Mycolicibacterium smegmatis MSMEG_0690 (Iron-sulfur cluster-binding protein)

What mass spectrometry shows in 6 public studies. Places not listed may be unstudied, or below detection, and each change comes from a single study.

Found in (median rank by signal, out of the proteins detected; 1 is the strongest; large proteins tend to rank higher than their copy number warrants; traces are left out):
* cultured cells; #590 of 3200 (6 studies, 200 to 1700)

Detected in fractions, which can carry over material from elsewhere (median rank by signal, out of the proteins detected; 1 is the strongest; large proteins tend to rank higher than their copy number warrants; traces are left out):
* cultured cells, ribosomes; #490 of 3100 (1 study)

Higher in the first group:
* heat shock 45 °C for 3 h vs 37 °C, wild type — Mycolicibacterium smegmatis MC2 155 cultures grown in 7H9 medium — 1.7x (n=3)